## 1-Methylhistamine

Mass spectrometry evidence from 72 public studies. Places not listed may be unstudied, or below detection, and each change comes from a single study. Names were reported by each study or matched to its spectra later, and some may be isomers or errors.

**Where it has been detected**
* blood plasma (Mus musculus) | 8 studies
* cecal contents (Mus musculus) | 6 studies
* urine (Homo sapiens) | 5 studies
* gastrocnemius muscle (Mus musculus) | 5 studies
* heart (Mus musculus) | 5 studies
* blood serum (Mus musculus) | 5 studies
* liver (Mus musculus) | 4 studies
* blood serum (Homo sapiens) | 3 studies
* feces (Homo sapiens) | 3 studies
* feces (microbial community with Homo sapiens) | 3 studies
* skeletal muscle (Bos taurus) | 2 studies
* liver (Homo sapiens) | 2 studies
* blood plasma (Homo sapiens) | 2 studies
* feces (Mus musculus) | 2 studies
* cecum (Mus musculus) | 2 studies
* head (Drosophila melanogaster) | 1 study
* fruit (Eriobotrya japonica) | 1 study
* left ventricle (Homo sapiens) | 1 study
* saliva (Homo sapiens) | 1 study
* thyroid (Homo sapiens) | 1 study
* right ventricle (Homo sapiens) | 1 study
* vitreous humor (Homo sapiens) | 1 study
* liver (Macaca fascicularis) | 1 study
* hepatic portal vein serum (Macaca fascicularis) | 1 study
* pupa (Megachile rotundata) | 1 study
* cecal contents (Mesocricetus auratus) | 1 study
* feces (Mus musculus with Bacteroides acidifaciens) | 1 study
* feces (Mus musculus with Clostridia) | 1 study
* feces (Mus musculus with Escherichia coli) | 1 study
* hypothalamus (Mus musculus) | 1 study
* nucleus accumbens (Mus musculus) | 1 study
* lung (Mus musculus) | 1 study
* brain (Mus musculus) | 1 study
* blood plasma (Mus musculus with Plasmodium chabaudi) | 1 study
* kidney (Mus musculus) | 1 study
* brown adipose tissue (Mus musculus) | 1 study
* tumor-infiltrating neutrophils (Mus musculus) | 1 study
* cecum (Mus musculus with microbial community) | 1 study
* cecal contents (Mus musculus with Eggerthella lenta) | 1 study
* large intestine contents (Mus musculus) | 1 study
* large intestine contents (Mus musculus with Eggerthella lenta) | 1 study
* small intestine contents (Mus musculus) | 1 study
* small intestine contents (Mus musculus with Eggerthella lenta) | 1 study
* colon mucosa (Mus musculus) | 1 study
* stomach contents (Mus musculus) | 1 study
* mid small intestine contents (Mus musculus) | 1 study
* distal small intestine contents (Mus musculus) | 1 study
* colon contents (Mus musculus) | 1 study
* cerebral cortex (Mus musculus) | 1 study
* portal vein plasma (Mus musculus) | 1 study
* rumen fluid (Ovis aries) | 1 study
* hippocampus (Rattus norvegicus) | 1 study
* cortex (Rattus norvegicus) | 1 study
* hypothalamus (Rattus norvegicus) | 1 study
* gastrocnemius muscle (Rattus norvegicus) | 1 study
* skeletal muscle (vastus lateralis) (Rattus norvegicus) | 1 study
* heart (Rattus norvegicus) | 1 study
* kidney (Rattus norvegicus) | 1 study
* adrenal gland (Rattus norvegicus) | 1 study
* colon (Rattus norvegicus) | 1 study
* spleen (Rattus norvegicus) | 1 study
* ovary (Rattus norvegicus) | 1 study
* lung (Rattus norvegicus) | 1 study
* small intestine (Rattus norvegicus) | 1 study
* liver (Rattus norvegicus) | 1 study
* brown adipose tissue (Rattus norvegicus) | 1 study
* white adipose tissue (Rattus norvegicus) | 1 study
* vena cava (Rattus norvegicus) | 1 study
* small intestine contents (microbial community with Mus musculus) | 1 study
* cecal contents (microbial community with Mus musculus) | 1 study
* feces (microbial community with Mus musculus) | 1 study
* small intestine lumen (microbial community with Homo sapiens) | 1 study
* stool (microbial community with Homo sapiens) | 1 study

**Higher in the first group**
* E. lenta AB12n2 colonization vs germ-free, in serum of gnotobiotic male C57BL/6J mice: 2.1× (n=4)
* DSS colitis (1.5% DSS for 5 days) vs control, in cecal contents of C57BL/6 mice: quantified only in DSS colitis (n=5)
* 14SM colonization vs germ-free, both on fiber-rich diet, in cecal contents of BALB/c mice colonized with a 14-member synthetic human gut microbiota vs cecal contents of germ-free BALB/c mice: 2.4× (n=4)
* age 6 months vs birth, in feces of infants and young children: 4.5× (n=40)
* age 24 months vs birth, in feces of infants and young children: 50× (n=40)
* Altered Schaedler flora colonization vs germ-free, in feces of adult male C57BL/6 mice: 2.1× (n=6)
* specific pathogen free microbiota vs germ-free, in feces of adult male C57BL/6 mice: 7.4× (n=6)
* aged (28 months) vs young (8 weeks), in gastrocnemius muscle of male C57BL/6J mice: 4.8× (n=5)
* glial Ak1 knockdown vs control, in heads of adult Drosophila melanogaster: 2× (n=3)
* glial Ak1 knockdown vs no knockdown, both with neuronal alpha-synuclein, in heads of adult Drosophila melanogaster: 1.6× (n=3)
* melanized pupae vs red-eye pupae, in whole pupae of the alfalfa leafcutting bee Megachile rotundata: 1.7× (n=20)
* pasture-finished vs grain-finished, in cooked pectoralis profundus muscle of Black Angus cattle: 1.7× (n=18)

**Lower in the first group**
* STZ plus high-fat diet (STAM) vs control at 7 weeks of age, in serum of male C57BL/6 STAM-model mice at 7 weeks of age: 3× (n=5)
* streptomycin treatment vs untreated, in cecal contents of adult C57BL/6 mice: 3.1× (n=4)
* high-fat diet (placebo water) vs chow diet, in cecal contents of C57BL/6J mice: 4.6× (n=3)
* vancomycin vs placebo, both on high-fat diet, in cecal contents of 129S1/SvImJ mice: 2.5× (n=4)
* amoxicillin vs vehicle, in luminal contents of the colon of C57BL/6 mice: 1.8× (n=5)
* Bacteroides acidifaciens colonization vs germ-free, in feces of germ-free C57BL/6 mice: 6.2× (n=4)
* Clostridia consortium colonization vs germ-free, in feces of germ-free C57BL/6 mice: 5.9× (n=4)
* Escherichia coli colonization vs germ-free, in feces of germ-free C57BL/6 mice: 14× (n=3)
* intermittent fasting vs ad libitum feeding, in wild-type mice, in liver of adult mice: 2.3× (n=4)
* streptomycin treatment vs untreated, in lower small intestine contents of adult C57BL/6 mice: 3.3× (n=4)